## FBXO22, F-box protein 22 in Chlorocebus sabaeus [A0A0D9RQ84]

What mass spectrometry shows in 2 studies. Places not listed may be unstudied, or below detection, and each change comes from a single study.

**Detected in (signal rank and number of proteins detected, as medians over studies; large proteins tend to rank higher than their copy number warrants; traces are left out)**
- COS-7 cells: #2300 of 7900 (1 study)
- Vero E6 cells (Chlorocebus sabaeus with Severe acute respiratory syndrome coronavirus 2): #2300 of 6100 (1 study)
- Vero E6 cells: #2500 of 6100 (1 study)